Cavia porcellus HDGFL2 PWWP domain-containing protein

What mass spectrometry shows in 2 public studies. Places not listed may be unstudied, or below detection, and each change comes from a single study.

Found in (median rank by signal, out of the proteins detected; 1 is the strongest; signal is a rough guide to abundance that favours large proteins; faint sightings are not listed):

- retina	rank 460 of 6600 (1 study)
- choroid	rank 710 of 6700 (1 study)
- sclera	rank 1100 of 6100 (1 study)

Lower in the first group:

- aortic constriction plus isoproterenol heart failure vs sham control — left ventricle free wall of guinea pig hearts — 1.4x (n=4)